Cavia porcellus Fbn1, Uncharacterized protein

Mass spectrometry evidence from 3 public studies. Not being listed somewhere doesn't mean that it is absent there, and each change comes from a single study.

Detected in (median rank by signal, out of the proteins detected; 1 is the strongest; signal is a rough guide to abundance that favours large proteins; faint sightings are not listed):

choroid; rank 84 of 6700 (1 study)
sclera; rank 110 of 6100 (1 study)
cochlea; rank 860 of 1300 (1 study)

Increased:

left ventricle free wall of guinea pig hearts | aortic constriction plus isoproterenol heart failure vs sham control | 1.7x (n=4)